At2g17670 Pentatricopeptide repeat-containing protein At2g17670 in Arabidopsis thaliana

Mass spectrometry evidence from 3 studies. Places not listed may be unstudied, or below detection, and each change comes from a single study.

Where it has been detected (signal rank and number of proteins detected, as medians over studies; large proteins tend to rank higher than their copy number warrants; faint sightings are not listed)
• cell suspension culture [rank 3100 of 4800 (1 study)]

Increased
• leaves of mature rosette of Arabidopsis thaliana; ciaf1-1 mutant vs wild type Col-0: 1.5-fold (n=2)

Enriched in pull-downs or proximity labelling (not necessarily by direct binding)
• anti-HA pull-downs from mitochondria purified from Arabidopsis thaliana; mtIF3-HA pull-down vs wild-type control pull-down: quantified only in mtIF3-HA (n=2)